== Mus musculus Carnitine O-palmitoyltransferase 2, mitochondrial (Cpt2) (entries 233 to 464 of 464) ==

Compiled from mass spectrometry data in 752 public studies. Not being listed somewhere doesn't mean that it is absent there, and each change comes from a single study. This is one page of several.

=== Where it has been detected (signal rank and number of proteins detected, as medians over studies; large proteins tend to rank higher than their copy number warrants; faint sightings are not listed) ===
cerebellum: no. 2200 of 6000 (7 studies, 950 to 2600)
gastruloids: no. 2100 of 5000 (1 study)
kidney abscess (Mus musculus with Staphylococcus aureus): no. 1300 of 2100 (1 study)
paw skin: no. 2500 of 6900 (2 studies, 2400 to 2500)
γδT17 cells: no. 2300 of 6100 (1 study)
MH22a cells: no. 2300 of 6300 (1 study)
RAW264.7 cells: no. 2100 of 5100 (4 studies, 660 to 2300)
brain: no. 2300 of 5800 (33 studies, middle half 1600 to 2600)
ML-1 cells: no. 2500 of 7000 (1 study)
peritoneal exudate cells: no. 2100 of 4700 (1 study)
forearm bone: no. 2400 of 6400 (1 study)
bone marrow-derived dendritic cells (Mus musculus with Murine coronavirus): no. 1500 of 2600 (1 study)
lineage-negative bone marrow cells: no. 1900 of 4000 (1 study)
prostate: no. 1700 of 3100 (2 studies, 1500 to 1900)
liver endothelial cells: no. 2000 of 4100 (1 study)
immortalized bone marrow-derived macrophages: no. 2100 of 4800 (4 studies, 470 to 2300)
femur: no. 2400 of 6200 (1 study)
activated CD4+ T cells: no. 2100 of 4600 (2 studies, 1700 to 2500)
blood myeloid cells: no. 2400 of 6000 (1 study)
cerebral microvessels: no. 1500 of 2300 (1 study)
Hoxb8-derived macrophages: no. 2200 of 5100 (2 studies, 2000 to 2400)
abscess interface (Mus musculus with Staphylococcus aureus): no. 1500 of 2200 (1 study)
Pfa1 cells: no. 2000 of 4100 (1 study)
bone marrow neutrophils: no. 2100 of 4100 (2 studies, 1800 to 2300)
head: no. 2400 of 5800 (1 study)
cerebral cortex: no. 2500 of 6300 (11 studies, middle half 2000 to 3100)
BMA3.1A7 cells: no. 2400 of 5500 (1 study)
macrophages: no. 2400 of 5500 (2 studies, 2300 to 2400)
striatum: no. 2500 of 6100 (6 studies, 1900 to 3000)
nucleus accumbens: no. 2400 of 5400 (1 study)
small cell lung cancer cells: no. 2500 of 5700 (1 study)
lung adenocarcinoma cells: no. 2500 of 5500 (1 study)
ventral tegmental area: no. 1900 of 3200 (1 study)
activated splenocytes: no. 2500 of 5000 (1 study)
cortical neurons (Mus musculus with West Nile virus): no. 2500 of 4800 (1 study)
CD8+ T cells: no. 2900 of 6800 (10 studies, middle half 2600 to 3200)
hippocampus: no. 2600 of 5200 (25 studies, middle half 2000 to 3000)
CGR8 cells: no. 2800 of 6000 (1 study)
J774A.1 cells: no. 2800 of 5900 (1 study)
MutuDC cells: no. 2900 of 6400 (1 study)
corpus callosum: no. 2600 of 5100 (2 studies, 2100 to 3100)
olfactory bulb: no. 2600 of 5200 (2 studies, 2500 to 2800)
bone marrow monocytes: no. 2400 of 4100 (1 study)
pancreatic cancer cells: no. 3100 of 7100 (1 study)
embryonic stem cells: no. 2800 of 5700 (13 studies, middle half 2300 to 3200)
pancreatic cancer organoids: no. 2700 of 5100 (1 study)
frontal cortex: no. 2800 of 5400 (2 studies, 2500 to 3100)
prefrontal cortex: no. 2800 of 5600 (4 studies, 2300 to 3600)
cytotoxic T cells: no. 3100 of 6600 (5 studies, 2300 to 3200)
granulosa cells: no. 2200 of 3200 (1 study)
Hoxb8-derived neutrophils: no. 2400 of 3900 (1 study)
fetal liver HSPCs: no. 2400 of 3800 (1 study)
brainstem: no. 2300 of 3300 (1 study)
embryonic cerebral cortex: no. 3200 of 6200 (2 studies)
Hoxb8 progenitor cells: no. 2800 of 4800 (1 study)
cortical neurons: no. 3500 of 6000 (5 studies, 3000 to 4300)
pluripotent stem cells: no. 4500 of 7000 (1 study)
primary neurons: no. 5100 of 9200 (1 study)

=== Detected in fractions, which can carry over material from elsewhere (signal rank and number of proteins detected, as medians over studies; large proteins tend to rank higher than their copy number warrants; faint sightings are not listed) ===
heart left ventricle, soluble fraction: no. 31 of 3800 (1 study)
brown adipose tissue, mitochondria: no. 45 of 1100 (7 studies, 33 to 69)
heart, membranes: no. 110 of 3800 (2 studies, 68 to 150)
liver, nuclear extract: no. 150 of 6500 (1 study)
heart, integral membranes: no. 73 of 1100 (1 study)
kidney, extracted fraction: no. 120 of 2300 (1 study)
heart, decellularized extracellular matrix: no. 140 of 2600 (1 study)
intestinal organoids, mitochondria: no. 140 of 2700 (1 study)
brown adipocytes, mitochondria: no. 170 of 3200 (1 study)
kidney, mitochondria: no. 110 of 1100 (2 studies, 81 to 130)
liver, cytoplasm: no. 280 of 6600 (1 study)
liver, mitochondria: no. 140 of 1600 (9 studies, middle half 110 to 170)
skeletal muscle, mitochondria: no. 100 of 800 (2 studies, 91 to 120)
heart, mitochondria: no. 110 of 890 (15 studies, middle half 76 to 120)
mesothelial cells, membranes: no. 300 of 6000 (1 study)
kidney, nuclear extract: no. 360 of 7200 (1 study)
liver, membranes: no. 260 of 3500 (1 study)
skeletal muscle, integral membranes: no. 140 of 1100 (1 study)
kidney tubular epithelial cells, mitochondria: no. 170 of 1400 (1 study)
reprogrammed hepatocytes, culture medium: no. 190 of 1700 (1 study)
kidney, integral membranes: no. 210 of 1700 (1 study)
primary hepatocytes, insoluble fraction: no. 250 of 2200 (1 study)
gastrocnemius muscle, soluble fraction: no. 390 of 4300 (1 study)
retina photoreceptor segments, photoreceptor segments: no. 390 of 3000 (1 study)
retina, membranes: no. 520 of 4200 (1 study)
urinary bladder, integral membranes: no. 380 of 1800 (1 study)
hippocampus, synaptosomes: no. 670 of 5600 (2 studies, 610 to 720)
pancreas, soluble fraction: no. 580 of 4000 (1 study)
brain, mitochondria: no. 520 of 3100 (1 study)
embryonic fibroblasts, membranes: no. 580 of 3700 (1 study)
skeletal muscle, soluble fraction: no. 540 of 3100 (1 study)
primary myoblasts, cytoplasm: no. 630 of 3800 (1 study)
bone marrow, membranes: no. 940 of 8500 (1 study)
testis, 80S ribosomes: no. 380 of 1300 (1 study)
cerebral cortex, synaptosomes: no. 940 of 8100 (1 study)
spleen, integral membranes: no. 560 of 2200 (1 study)
gonadal white adipocytes, culture medium: no. 1000 of 6900 (1 study)
lung, integral membranes: no. 590 of 2200 (1 study)
small intestinal epithelial cells, membranes: no. 1100 of 6400 (1 study)
brain microvessels, microvascular fragments: no. 1400 of 9100 (1 study)
lung, nuclear extract: no. 1300 of 7400 (1 study)
brain, membranes: no. 1100 of 3900 (3 studies, 920 to 1300)
C2C12 cells, cytoplasm: no. 1800 of 6900 (1 study)
hippocampus, cytosol: no. 2100 of 7800 (1 study)
cerebral cortex, synaptoneurosomes: no. 2400 of 8600 (1 study)

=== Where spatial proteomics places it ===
mitochondrion: cortical neurons, primary neurons, kidney, liver, tibialis anterior muscle, E14TG2a cells

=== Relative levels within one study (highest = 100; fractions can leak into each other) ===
brown adipose tissue mitochondria 100, heart mitochondria 81, liver mitochondria 47, kidney mitochondria 30
right ventricle 100, left ventricle 93, left atrium 25, right atrium 21
podocytes 100, mesangial cells 53, glomerular endothelial cells 39
heart 100, liver 66, lung 63, kidney 60, down to telencephalon 35
liver 100, kidney 97, brain 32
kidney 100, lung 14, spleen 2, thymus 1
liver 100, kidney 90, brain 23
heart 100, subcutaneous white adipose tissue 57, gonadal adipose tissue 56, kidney 34, down to bone marrow 5
sciatic nerve 100, dorsal spinal cord 79, dorsal root ganglion 73, paw skin 40
tectum 100, cerebellum 97, septum 93, striatum 78, down to hippocampus 42
fractions of 4T1 cells: motile vesicles 100, blebbisomes 26, 2800 g pellet 4, large extracellular vesicles 2

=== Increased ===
angiotensin II infusion vs saline, in aorta segments of adult male Ldlr-/- mice: 2.1x (n=48)
high-fat diet vs regular chow diet, 6 months, in aorta of Ldlr-deficient mice: 1.9x (n=4)
TLR9 ligand added vs none, in wild-type B cells stimulated with anti-IgM and anti-CD40, in splenic CD23+ B cells from mice, purified and stimulated in vitro: 1.7x (n=4)
TLR9 ligand added vs none, in Rock1 knockout B cells stimulated with anti-IgM and anti-CD40, in splenic CD23+ B cells from mice, purified and stimulated in vitro: 1.9x (n=4)
voluntary wheel running vs sedentary, male mice at ZT4, in biceps femoris muscle of young mice: 1.5x (n=3)
voluntary wheel running vs sedentary, female mice at ZT16, in biceps femoris muscle of young mice: 1.8x (n=3)
LPS (24 h) vs untreated, wild type, in bone marrow-derived macrophages from mice: 2.7x (n=3)
LPS (48 h) vs untreated, wild type, in bone marrow-derived macrophages from mice: 2.9x (n=3)
4 weeks vs 1 week of age, in brain of C57BL/6J mice: 1.6x (n=9)
12 weeks high-fat diet vs chow diet, in wild type, in brown adipose tissue of mice: 1.5x (n=4)
lysolecithin lesion at 14 dpi vs no injection, in corpus callosum of mice: 1.5x (n=5)
Beng50 vs untreated, wild-type cells, in cultured mouse cells with wild-type ZNG1: 2x (n=4)
Lonp1 siRNA knockdown (48 h) vs non-targeting siRNA, in immortalized mouse embryonic fibroblasts: 1.6x (n=3)
Clpp knockout plus Lonp1 knockdown vs control, in immortalized mouse embryonic fibroblasts: 1.7x (n=3)
Lonp1 siRNA knockdown vs non-targeting siRNA, both in Clpp knockout cells, in immortalized mouse embryonic fibroblasts: quantified only in CLPP KO + LONP1 KD (n=3)
PD0325901 only (CHIR99021 withdrawn) for 3 days vs 2iL, in mouse E14Tg2a embryonic stem cells: 2.1x (n=3)
COX10 knockout vs wild type, in gastrocnemius muscle of adult male mice: 2.1x (n=3)
72 h vs 0 h, in mouse embryonic stem cell-derived gastruloids: 1.6x (n=3)
96 h vs 0 h, in mouse embryonic stem cell-derived gastruloids: 1.7x (n=3)
120 h vs 0 h, in mouse embryonic stem cell-derived gastruloids: 1.6x (n=3)
hypoxia (10% O2) 48 h vs normoxia, in mouse HL-1 cardiomyocyte cells: 1.8x (n=3)
differentiated enterocyte-like state (Wnt inhibition with IWP-2) vs crypt-like state (Wnt stimulation with CHIR99021), in mini-gut organoids grown from mouse Lgr5+ intestinal stem cells in Matrigel: 2.7x (n=3)
differentiated (Wnt inhibition, IWP-2) vs crypt-like (Wnt stimulation, CHIR99021), in mini-gut organoids grown in Matrigel from mouse Lgr5+ intestinal stem cells: 2.7x (n=3)
Foxn1 overexpression vs GFP control, both in hypoxia, in cultured mouse keratinocytes co-cultured with dermal fibroblasts: 1.6x
4 weeks vs 1 week of age, in kidney of C57BL/6J mice: 2.1x (n=10)
IMT vs vehicle, both on a high-fat diet, in liver tissue of adult male C57BL/6N mice on a high-fat diet: 1.6x (n=3)
IMT vs vehicle, both on a high-fat diet, in ultrapure mitochondria isolated from liver of adult male C57BL/6N mice on a high-fat diet: 1.9x (n=3)
lanifibranor (30 mg/kg, 21 days) vs vehicle, in liver of female Lal-/- (lysosomal acid lipase-deficient) mice: 2.9x (n=4)
valinomycin vs vehicle, in mouse NIH-3T3 fibroblasts: quantified only in Valinomycin (n=3)
postnatal day 15 vs day 10, in oocytes isolated from mouse ovaries: 1.6x (n=6)
24 h 2D culture of primary hepatocytes vs whole liver, in primary hepatocytes isolated from liver of adult male C57BL/6NTac mice and 2D-cultured vs liver of adult male C57BL/6NTac mice: 3.2x (n=8)
voluntary wheel running vs sedentary, female mice at ZT16, in quadriceps muscle of young mice: 1.7x (n=3)
zygotene vs leptotene spermatocytes, in sorted male germ cells from mouse testis: 1.8x (n=3)
cold (5 °C) vs thermoneutral (30 °C), 3 weeks, in subcutaneous white adipose tissue of male C57BL/6J mice: 4.4x (n=5)
5% protein vs 20% protein diet, both high-carbohydrate, wild type, in white adipose tissue of mice: 2.5x (n=4)

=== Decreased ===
Lactobacillus reuteri lysate vs untreated, day 8 of differentiation, in 3T3-L1 adipocytes differentiated in culture: 1.9x (n=4)
LPS + IL-4 stimulation vs naive, in primary B cells from mouse lymph nodes, activated in culture: 1.9x (n=3)
activated vs naive, in primary B cells from mouse lymph nodes: 2.3x (n=3)
LPS and IL-4 (24 h) vs naive, in CD19+ B cells sorted from lymph nodes of adult C57BL/6 mice: 1.9x (n=3)
anti-CD40 (40 h) vs naive, in B cells purified from lymph nodes of adult C57BL/6 mice: 1.7x (n=3)
anti-CD40 + IL-4 (40 h) vs naive, in B cells purified from lymph nodes of adult C57BL/6 mice: 1.9x (n=3)
anti-IgM (40 h) vs naive, in B cells purified from lymph nodes of adult C57BL/6 mice: 2.4x (n=3)
anti-IgM + anti-CD40 (40 h) vs naive, in B cells purified from lymph nodes of adult C57BL/6 mice: 2.4x (n=3); this study has 2 more such comparisons
blastocyst vs full-grown oocyte, in blastocysts from C57BL/6J female x PWK/PhJ male mice, cultured in vitro from 8-cell embryos vs full-grown oocytes of C57BL/6J female mice: 1.7x (n=2)
CD3/CD28 stimulation for 48 h vs not stimulated, Foxk1 knockout, in CD8+ T cells from wild-type mice: 1.6x (n=4)
DSS colitis day 80 vs healthy, in decellularized extracellular matrix of colon from mice: 2.3x (n=5)
wild-type C. rodentium-attached cells (6 dpi) vs uninfected, in EpCAM+ colonic epithelial cells sorted from distal colon of C57BL/6 mice: 1.7x (n=3)
CRM12 C. rodentium-attached cells (6 dpi) vs uninfected, in EpCAM+ colonic epithelial cells sorted from distal colon of C57BL/6 mice: 1.6x (n=3)
Usp30 knockout vs wild type, IL-2 maintained, in in vitro activated cytotoxic T lymphocytes from mouse, maintained in IL-2: 4.3x (n=4)
Usp30 knockout vs wild type, both restimulated with anti-CD3 for 4.5 h, in in vitro activated cytotoxic T lymphocytes from mouse, maintained in IL-2: 2.3x (n=4)
Usp30 knockout vs wild type, both restimulated with anti-CD3 for 4.5 h plus cycloheximide, in in vitro activated cytotoxic T lymphocytes from mouse, maintained in IL-2: 7.8x (n=4)
Clpp knockout vs control, both with non-targeting siRNA, in immortalized mouse embryonic fibroblasts: quantified only in control (n=3)
8 weeks high-fat diet vs 8 weeks regular chow, in epididymal visceral white adipose tissue of mice: 2.1x (n=5)
4 weeks high-fat diet then 4 weeks chow vs 8 weeks regular chow, in epididymal visceral white adipose tissue of mice: 3.2x (n=5)
Bud23 knockout (Mck-Cre) vs Cre-negative littermate control, in hearts of 26-day-old Bud23 fl/fl mice: 1.7x (n=3)
Clpp knockout vs wild type, in heart mitochondria isolated from 17-week-old mice: 1.5x (n=3)
heterozygous Chchd10 mutant knock-in vs wild type, in heart tissue of mice: 2.3x (n=4)
Barth syndrome model vs wild type, both given solvent, in heart tissue of mice: 2.3x (n=3)
AAV wild-type Rbm20 vs PBS, in wild-type mice, in hearts of mice: 1.7x (n=4)
Rbm20-R636Q homozygous (DCM) vs wild type, both given PBS, in hearts of mice: 1.8x (n=4)
Rbm20 P635L knock-in vs wild type, in NP-40 soluble fraction of left ventricles of 14-17 week old mice: 1.3x (n=6)
Rbm20 R636Q knock-in vs wild type, in NP-40 soluble fraction of left ventricles of 14-17 week old mice: 1.6x (n=6)
LPS (24 h) vs untreated, in Kdm5b knockout cells, in immortalized adult-derived mouse microglial (IMG) cells: 1.5x (n=3)
wild-type Citrobacter rodentium infection vs uninfected, in intestinal epithelial cells isolated from the colon of mice: 1.5x (n=2)
unilateral ureteral obstruction vs sham operation, in kidney of adult mice: 6.2x (n=5)
DEN-induced tumor vs nontumor tissue of DEN-treated mice, in mitochondria isolated from liver of adult C3H/HeJ mice: 1.9x (n=9)
Apc/Smad4 intestinal cancer cachexia vs wild-type littermates, males, in liver of C57BL/6N-background mice: 1.4x (n=2)
SEKI melanoma xenograft cachexia vs tumour-free controls, females, in liver of BALB/c nude mice: 1.3x (n=2)
Fbxl4 knockout vs wild type, in liver of 1-year-old mice: 2x (n=3)
MYC-driven hepatocellular carcinoma (MYC on) vs normal liver (MYC off), in liver of LAP-tTA/tetO-MYC mice: 3.1x (n=9)
NRF1 knockout vs control, in liver of adult C57BL/6 mice: 1.6x (n=12)
hepatocyte Tsc1 knockout vs wild type, in livers of adult female mice after 24 h fasting: 1.4x (n=4)
hepatocyte Tsc1 knockout with RagA GTP vs wild type, in livers of adult female mice after 24 h fasting: 2x (n=4)
hepatocyte-specific Atg7 knockout vs control, in cytoplasmic fraction of livers from 3-month-old C57BL/6 mice: 1.6x
hepatocyte Atg7 knockout with p62 S351A vs control, in cytoplasmic fraction of livers from 3-month-old C57BL/6 mice: 1.6x
IgE and IL-4 vs untreated, in cultured primary mouse mast cells: 1.5x (n=4)
4F mini-oocytes (day 21) vs in vivo fully grown oocytes, in oocyte-like cells (mini-oocytes) induced in culture from mouse embryonic stem cells vs fully grown oocytes collected from ovaries of mice: 2.7x (n=3)
8F mini-oocytes (day 21) vs in vivo fully grown oocytes, in oocyte-like cells (mini-oocytes) induced in culture from mouse embryonic stem cells vs fully grown oocytes collected from ovaries of mice: 2.6x (n=3)
24 h activation with anti-CD3/CD28 vs resting, young mice, in naive CD4+ T cells purified from spleens of mice: 1.9x (n=3)
heat stress vs control, in mouse RAW264.7 macrophage cells: 2.7x (n=3)
Pkp2 conditional knockout vs control, in right ventricle of mice: 1.7x (n=5)
chronic hypoxia vs standard chow diet (normoxia), in right ventricle of adult mice: 1.6x (n=4)
homozygous R349P desmin knock-in vs wild type, type I fibers, in laser-microdissected type I fibers of soleus and tibialis anterior muscle from mice: quantified only in WT type I (n=3)
Tmem232 knockout vs wild type, in sperm from the cauda epididymis of 8-week-old male mice: 1.6x (n=3)
smooth muscle-specific LRP1 knockout vs wild type, in superior mesenteric artery of 14-week-old mice: 3.2x (n=4)

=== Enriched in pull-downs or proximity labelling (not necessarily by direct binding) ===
photocatalyst CAT-S labeling vs no-catalyst control, in streptavidin pull-downs of mitochondrial proximity-labeled proteins from dissociated kidney cells of healthy C57BL/6 mice: 2.3x (n=3)
SSBP1 antibody vs PABPC1 antibody, in antibody-guided proximity-labeling pull-downs from mouse RAW264.7 macrophage cells: 2.8x (n=3)

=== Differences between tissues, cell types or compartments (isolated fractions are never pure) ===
MoVes vs large EVs, in extracellular vesicles from mouse 4T1 breast cancer cells: 37x higher (n=3)
brain capillary fraction vs whole brain lysate, in Mus musculus: 5.1x higher (n=4)
isolated brain endothelial cells vs full brain tissue, in Mus musculus: 3.7x higher (n=4)
cerebellum vs frontal cortex, in Mus musculus: 1.8x higher (n=8)
GFP-positive interneurons vs GFP-negative cells, both from sham mice, in Mus musculus: 5x higher (n=6)
cTECs vs mTECs, in Mus musculus: 1.8x lower (n=3)
BFP-positive vs reporter-negative cells, in FACS-sorted cells from mouse embryonic stem cell-derived gastruloids: 1.7x lower (n=3)
heart vs skeletal muscle mitochondria, fed, in Mus musculus mitochondria: 2.1x higher (n=5)
heart vs skeletal muscle, in Mus musculus: 1.9x higher (n=4)
kidney vs brain, in Mus musculus: 3x higher (n=2)
kidney vs brain, in Mus musculus: 3.8x higher (n=2)
kidney vs liver, ZT4, in Mus musculus nuclear extract: 2.4x lower (n=3)
abscess vs cortex, 4 days post infection, in Mus musculus: 3.2x lower (n=3)
left atrium vs left ventricle, in heart tissue of mice: 3.7x lower (n=3)
Lgr5-high cells vs Lgr5-low cells, in Mus musculus: 1.6x lower (n=12)
liver vs heart, in Mus musculus mitochondria: 1.7x lower (n=5)
liver vs brain, in Mus musculus: 3.1x higher (n=2)
pericentric heterochromatin vs whole nuclei, liver, in Mus musculus liver: quantified only in liver nuclei (n=3)
liver vs brain, in Mus musculus: 4.3x higher (n=2)
lung vs kidney, in Mus musculus: 8.3x lower (n=3)
lung vs liver, ZT7, in Mus musculus nuclear extract: 7.8x lower (n=3)
lung vs liver, ZT10, in Mus musculus nuclear extract: 13x lower (n=3)
podocytes vs endothelial cells, in Mus musculus: 2.3x higher (n=5)
outer nuclear layer vs photoreceptor segments, in control mice, in Mus musculus: 7x lower (n=6)
right atrium vs right ventricle, in heart tissue of mice: 4.6x lower (n=3)
type IIb vs type I fibers, in myosin-heavy-chain-immunolabeled, laser-microdissected skeletal muscle fibers from soleus and tibialis anterior of wild-type mice: 3.6x lower (n=15)
type IIx vs type I fibers, in myosin-heavy-chain-immunolabeled, laser-microdissected skeletal muscle fibers from soleus and tibialis anterior of wild-type mice: 1.6x lower (n=13)
epithelial cell-enriched fraction vs whole jejunum tissue, in Mus musculus: 1.8x higher (n=9)
thymus vs spleen, in Mus musculus: 2.7x lower (n=3)

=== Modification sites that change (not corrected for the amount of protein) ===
T314 phosphorylation (P52825): chronic insulin vs untreated, both insulin-stimulated, in mouse 3T3-L1 adipocytes differentiated in culture: 1.7x higher (n=4)